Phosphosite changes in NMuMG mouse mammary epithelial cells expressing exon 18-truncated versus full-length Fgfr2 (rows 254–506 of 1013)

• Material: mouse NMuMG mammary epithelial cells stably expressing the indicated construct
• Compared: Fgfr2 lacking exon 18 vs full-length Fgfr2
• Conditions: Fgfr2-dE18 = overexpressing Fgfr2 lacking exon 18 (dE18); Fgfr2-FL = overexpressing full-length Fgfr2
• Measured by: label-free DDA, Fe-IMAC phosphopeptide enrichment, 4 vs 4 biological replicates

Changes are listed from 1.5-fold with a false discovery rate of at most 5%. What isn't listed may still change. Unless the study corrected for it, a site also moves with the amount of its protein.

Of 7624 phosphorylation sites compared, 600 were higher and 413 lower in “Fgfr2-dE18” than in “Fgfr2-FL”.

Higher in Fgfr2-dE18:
symbol,residue,accession,factor,replicates_agreeing,q
Dnajc2,S47,P54103,2.8×,4/4,0.008
Asap2,S704,Q7SIG6,2.8×,4/4,0.002
Znrf2,S141,Q71FD5,2.8×,4/4,0.003
Nes,S623,Q6P5H2,2.7×,4/4,0.004
Mast4,S912,Q811L6,2.7×,4/4,0.001
Ifitm3,Y27,Q9CQW9,2.7×,4/4,0.0001
Nhsl3,S883,A2A7S8,2.7×,4/4,0.02
Cfl1,Y140,P18760,2.7×,4/4,0.0006
Fam117a,S213,Q7TNF9,2.7×,3/3,0.009
Pabpc1,Y364,P29341,2.7×,4/4,0.006
Lrrk2,S910,Q5S006,2.7×,4/4,0.0002
Tns3,S894,Q5SSZ5,2.7×,4/4,0.0002
Slc38a2,Y41,Q8CFE6,2.7×,4/4,0.0004
Rps6,S240,P62754,2.6×,4/4,0.0002
Ubap1,S146,Q8BH48,2.6×,4/4,0.0002
Palld,S901,Q9ET54,2.6×,4/4,0.01
Hdlbp,Y804,Q8VDJ3,2.6×,4/4,0.02
Niban2,S650,Q8R1F1,2.6×,4/4,0.02
Peak1,S569,Q69Z38,2.6×,4/4,0.0001
Iws1,S667,Q8C1D8,2.6×,4/4,0.0003
Sik3,T221,Q6P4S6,2.6×,4/4,0.004
Peak1,S565,Q69Z38,2.6×,4/4,0.001
Septin9,Y276,Q80UG5,2.6×,4/4,0.009
Eif4b,S422,Q8BGD9,2.5×,4/4,0.002
Krt18,S35,P05784,2.5×,4/4,0.002
Vim,S39,P20152,2.5×,4/4,0.0006
Mepce,S150,Q8K3A9,2.5×,4/4,0.004
Marcksl1,S22,P28667,2.5×,4/4,0.02
Cep170,S463,Q6A065,2.5×,4/4,0.001
Mapk3,T203,Q63844,2.5×,4/4,0.009
Hmga1,S36,P17095,2.5×,4/4,0.002
Arhgef40,S397,Q3UPH7,2.5×,4/4,0.003
Mdm2,S163,P23804,2.5×,4/4,0.01
Peak1,T1141,Q69Z38,2.5×,4/4,0.002
Nop56,S554,Q9D6Z1,2.5×,4/4,0.002
Tmem184b,S388,Q8BG09,2.5×,4/4,0.003
Trio,S2496,Q0KL02,2.5×,4/4,0.003
Tln1,Y70,P26039,2.5×,4/4,0.0003
Trio,S2462,Q0KL02,2.4×,4/4,0.005
Rin1,S590,Q921Q7,2.4×,4/4,0.0003
Psmd10,Y138,Q9Z2X2,2.4×,4/4,0.005
Arhgef5,S953,E9Q7D5,2.4×,2/2,0.02
Nes,S688,Q6P5H2,2.4×,4/4,0.001
Hmga2,S44,P52927,2.4×,4/4,0.0002
Fgfr1,Y653,P16092,2.4×,4/4,0.006
Sh3pxd2b,S291,A2AAY5,2.4×,3/3,0.001
Nes,S1837,Q6P5H2,2.4×,4/4,9e-05
Slc16a1,S477,P53986,2.4×,4/4,0.001
Shc1,S139,P98083,2.4×,4/4,0.0003
Marcksl1,S93,P28667,2.3×,4/4,0.0004
Hdgfl2,S450,Q3UMU9,2.3×,4/4,0.0002
Atg9b,S783,Q6EBV9,2.3×,4/4,0.02
Arhgef7,S228,Q9ES28,2.3×,4/4,9e-05
Stx12,S142,Q9ER00,2.3×,4/4,0.01
Zfp36l2,S480,P23949,2.3×,4/4,0.009
Rab7a,S72,P51150,2.3×,4/4,0.002
Amotl1,S804,Q9D4H4,2.3×,3/3,0.02
Ifitm3,Y20,Q9CQW9,2.3×,4/4,0.0004
Rtn4,S344,Q99P72,2.3×,3/3,0.001
Dync1h1,S4366,Q9JHU4,2.3×,4/4,0.0002
Acly,S455,Q91V92,2.3×,4/4,0.002
Mrtfa,S41,Q8K4J6,2.3×,4/4,0.006
Pik3c2a,S1553,Q61194,2.3×,3/3,0.03
Slc38a1,S49,Q8K2P7,2.3×,4/4,0.0009
Nes,S963,Q6P5H2,2.3×,4/4,0.0002
Fgfr2,Y586,P21803,2.3×,4/4,0.0009
Scrib,S1265,Q80U72,2.2×,4/4,0.0004
Cbx5,S93,Q61686,2.2×,4/4,0.0002
Nherf1,S2,P70441,2.2×,4/4,0.0007
Rai14,T249,Q9EP71,2.2×,4/4,0.0009
Sh3pxd2a,S546,O89032,2.2×,4/4,0.0005
Mpzl1,Y264,Q3TEW6,2.2×,3/3,0.02
Nav3,S1140,Q80TN7,2.2×,4/4,0.0004
Tnrc6b,S840,Q8BKI2,2.2×,4/4,0.004
Tbc1d1,S489,Q60949,2.2×,4/4,0.007
Atxn2l,S389,Q7TQH0,2.2×,4/4,0.005
Slc7a6,Y13,Q8BGK6,2.2×,3/3,0.05
Prrc2c,S102,Q3TLH4,2.2×,3/3,0.002
Ctnnd1,Y96,P30999,2.2×,4/4,0.001
Ldlrap1,S14,Q8C142,2.2×,4/4,0.002
Tpr,T2205,F6ZDS4,2.2×,2/2,0.02
Rab13,Y5,Q9DD03,2.2×,4/4,0.03
Nes,S169,Q6P5H2,2.2×,4/4,0.0006
Flna,S968,Q8BTM8,2.2×,4/4,0.004
Krt18,T22,P05784,2.2×,4/4,0.002
Afdn,Y1230,Q9QZQ1,2.2×,4/4,0.001
Arhgef40,Y242,Q3UPH7,2.2×,4/4,0.002
Frmd4a,S666,Q8BIE6,2.2×,4/4,0.002
Krt8,S438,P11679,2.2×,4/4,0.01
Tnip1,S448,Q9WUU8,2.2×,4/4,0.007
Nes,S1565,Q6P5H2,2.1×,4/4,0.003
Tanc2,S1583,A2A690,2.1×,4/4,0.003
Larp4b,S416,Q6A0A2,2.1×,3/3,0.01
Marcksl1,S101,P28667,2.1×,4/4,0.007
Marcksl1,S104,P28667,2.1×,4/4,0.002
Sh3pxd2b,S339,A2AAY5,2.1×,3/3,0.02
Rps17,S113,P63276,2.1×,4/4,0.009
Pdcd11,S1468,Q6NS46,2.1×,4/4,0.004

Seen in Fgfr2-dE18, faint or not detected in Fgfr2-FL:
gene,residue,protein_id,replicates_detected
Scrib,Y1254,Q80U72,4/4
Nav3,S1485,Q80TN7,4/4
Sipa1l1,S288,Q8C0T5,4/4
Kmt2a,S3032,P55200,4/4
Sh3d19,S207,Q91X43,4/4
Cttn,Y265,Q60598,4/4
Rab3gap1,S536,Q80UJ7,4/4
Errfi1,S72,Q99JZ7,4/4
Ppp1r13l,S183 and/or S187,Q5I1X5,4/4
Mthfd1,S549,Q922D8,4/4
Ctps1,Y473,P70698,4/4
Itpr1,S1755,P11881,4/4
Fbxo30,S383,Q8BJL1,4/4
Abcb1b,S665,P06795,4/4
Pxn,S126,Q8VI36,4/4
Pxn,S130,Q8VI36,4/4
Gprc5a,Y346,Q8BHL4,4/4
Panx1,Y10,Q9JIP4,4/4
Bcr,Y178,Q6PAJ1,4/4
Gnai3,Y69,Q9DC51,4/4
Arhgef12,S341,Q8R4H2,4/4
Arhgef5,S319,E9Q7D5,4/4
Ptpn12,S632,P35831,4/4
Atxn1l,S282,P0C7T6,4/4
Dlg1,Y399,Q811D0,4/4
Cdk12,T1365,Q14AX6,4/4
Epb41,Y654,P48193,4/4
Sipa1l3,S1376,G3X9J0,4/4
Elmo2,Y48,Q8BHL5,4/4
Myo9b,S1043,Q9QY06,4/4
Amotl1,S334,Q9D4H4,4/4
N4bp1,S560,Q6A037,4/4
Dock9,Y1246,Q8BIK4,4/4
Lysmd2,S5,Q9D7V2,4/4
Blnk,S220,Q9QUN3,4/4
Dlg5,S1222,E9Q9R9,4/4
Rab1a,Y8,P62821,4/4
Bod1l,S2888,E9Q6J5,4/4
Flnb,S983,Q80X90,4/4
Tcf20,S1819,Q9EPQ8,4/4
Prrc2b,T823,Q7TPM1,4/4
Ndc1,S434,Q8VCB1,4/4
Peak1,S722,Q69Z38,4/4
Exoc2,Y113,Q9D4H1,4/4
Dlg3,T791,P70175,4/4
Apobr,S520,Q8VBT6,4/4

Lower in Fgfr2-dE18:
symbol,site,accession,factor,replicates_agreeing,q
Sorbs1,S432,Q62417,2.1×,2/2,0.009
Sorbs2,S339,Q3UTJ2,2.1×,4/4,0.006
Ripor2,S62,Q80U16,2.1×,3/3,0.001
Ston2,S278,Q8BZ60,2.1×,2/2,0.02
Sorbs2,S1097,Q3UTJ2,2.1×,4/4,0.04
Pxn,Y118,Q8VI36,2.1×,4/4,0.004
Synpo,S567,Q8CC35,2.1×,4/4,0.0009
Niban1,S601,Q3UW53,2.1×,4/4,0.001
Irs2,S1151,P81122,2.1×,2/2,0.005
Actn1,S140,Q7TPR4,2.1×,4/4,0.0008
Sorbs2,T940,Q3UTJ2,2×,3/3,0.007
Tjp3,S195,Q9QXY1,2×,3/3,0.004
Cdh6,S790,P97326,2×,3/3,0.01
Ifih1,S302,Q8R5F7,2×,2/2,0.02
Filip1l,S789,Q6P6L0,2×,3/3,0.05
Ablim1,S496,Q8K4G5,2×,2/2,0.009
Filip1l,S1080,Q6P6L0,2×,3/3,0.001
Actn1,S348,Q7TPR4,2×,2/2,0.003
Irs2,S556,P81122,2×,4/4,0.0009
Irs2,S1138,P81122,2×,2/2,0.004
Tgfbr2,S553,Q62312,2×,4/4,0.001
Scel,S67,Q9EQG3,2×,4/4,0.0002
Luzp1,T680,Q8R4U7,2×,2/2,0.03
Xirp2,T1409,Q4U4S6,2×,4/4,0.001
Enah,S740,Q03173,2×,4/4,0.0006
Cenpu,S186,Q8C4M7,2×,3/3,0.02
Sorbs2,S378,Q3UTJ2,2×,4/4,0.0006
Ptk2,Y576,P34152,2×,4/4,0.02
Tns3,T410,Q5SSZ5,2×,4/4,0.0003
Adgrg2,S1002,Q8CJ12,2×,2/2,0.04
Sorbs2,S40,Q3UTJ2,2×,4/4,0.0005
Cavin2,S359,Q63918,2×,4/4,0.02
Ablim1,S760,Q8K4G5,2×,4/4,0.002
Irs2,S723,P81122,2×,2/2,0.01
Slk,S777,O54988,2×,4/4,0.004
Sorbs2,S27,Q3UTJ2,2×,4/4,0.001
Cdc42ep3,S108,Q9CQC5,2×,4/4,0.004
Erbin,S849,Q80TH2,1.9×,4/4,0.002
Samhd1,S49,Q60710,1.9×,4/4,0.01
Rtp4,S179,Q9ER80,1.9×,3/3,0.003
Rtp4,S181,Q9ER80,1.9×,3/3,0.003
Slc33a1,S16,Q99J27,1.9×,4/4,0.02
Scel,S343,Q9EQG3,1.9×,4/4,0.002
Hnf1b,S279,P27889,1.9×,4/4,0.008
Erbin,S1120,Q80TH2,1.9×,2/2,0.01
Sorbs2,S379,Q3UTJ2,1.9×,4/4,0.003
Scel,S90,Q9EQG3,1.9×,4/4,0.004
Cd2ap,S458,Q9JLQ0,1.9×,4/4,0.008
Cobll1,T304,Q3UMF0,1.9×,4/4,0.02
Nucb2,S89,P81117,1.9×,3/3,0.04
Sorbs2,S109,Q3UTJ2,1.9×,4/4,0.05
Necap2,S181,Q9D1J1,1.9×,3/3,0.004
Sh3bp4,S278,Q921I6,1.9×,4/4,0.001
Sgpp1,S101,Q9JI99,1.9×,4/4,0.001
Irs2,S1089,P81122,1.9×,2/2,0.005
Irs2,S303,P81122,1.9×,4/4,0.0005
Acot1,S56,O55137,1.9×,4/4,0.001
Map4k3,S329,Q99JP0,1.9×,4/4,0.004
Nucb1,S85,Q02819,1.9×,4/4,0.003
Erbin,S1276,Q80TH2,1.9×,4/4,0.004
Eppk1,S1537,Q8R0W0,1.9×,4/4,0.002
Cavin2,S363,Q63918,1.9×,4/4,0.01
Ptpn21,S673,Q62136,1.9×,3/3,0.02
Pcyt1a,S331,P49586,1.9×,4/4,0.02
Mex3c,S533,Q05A36,1.9×,2/2,0.04
Klhl22,T605,Q99JN2,1.9×,4/4,0.0006
Kif20a,S881,P97329,1.9×,4/4,0.005
Hnf1b,S334,P27889,1.9×,4/4,0.0008
Irs2,S573,P81122,1.9×,4/4,0.0004
Ptpn11,Y279,P35235,1.9×,3/3,0.004
Irs2,T517,P81122,1.8×,3/3,0.007
Llgl2,S1022,Q3TJ91,1.8×,4/4,0.002
Ildr2,S511,B5TVM2,1.8×,4/4,0.007
Filip1l,T984,Q6P6L0,1.8×,2/2,0.01
Cobll1,T328,Q3UMF0,1.8×,3/3,0.007
Samhd1,T310,Q60710,1.8×,4/4,0.002
Osbpl3,S483,Q9DBS9,1.8×,2/2,0.02
Filip1l,S919,Q6P6L0,1.8×,4/4,0.02
Pdlim2,T276,Q8R1G6,1.8×,4/4,0.0008
Cobll1,S313,Q3UMF0,1.8×,4/4,0.02
Wwc1,S939,Q5SXA9,1.8×,4/4,0.05
Sorbs2,S143,Q3UTJ2,1.8×,4/4,0.007
Pex39,S102,Q9D727,1.8×,4/4,0.004
Cgn,S445,P59242,1.8×,4/4,0.01
Frs2,S503,Q8C180,1.8×,3/3,0.01
Cavin2,S293,Q63918,1.8×,4/4,0.04
Parva,S19,Q9EPC1,1.8×,4/4,0.002
Epha2,S941,Q03145,1.8×,4/4,0.02
Fam83h,S778,Q148V8,1.8×,2/2,0.01
Uhrf2,S668,Q7TMI3,1.8×,4/4,0.004
Sorbs2,S358,Q3UTJ2,1.8×,4/4,0.001
Dop1b,S1167,Q3UHQ6,1.8×,4/4,0.01
Cobll1,S366,Q3UMF0,1.8×,4/4,0.01
Luzp1,S746,Q8R4U7,1.8×,2/2,0.04
Irs2,S1165,P81122,1.8×,4/4,0.004
Cavin2,S288,Q63918,1.8×,4/4,0.03
Pacsin3,S354,Q99JB8,1.8×,4/4,0.001

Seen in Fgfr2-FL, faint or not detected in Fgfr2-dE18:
gene,residue,accession,replicates_detected
Arhgef10l,S279,A2AWP8,4/4
Mark3,S391,Q03141,4/4
Ptpn23,T744,Q6PB44,4/4
Plekha6,S448,Q7TQG1,4/4
Wdhd1,S388,P59328,4/4
Actg1,S33,P63260,4/4
Atg4c,S451,Q811C2,4/4
Cdc42bpa,S1641,Q3UU96,4/4
Flnc,S1339,Q8VHX6,4/4
Erbin,S928,Q80TH2,4/4
Cog3,S525,Q8CI04,4/4
Pde8a,S355,O88502,4/4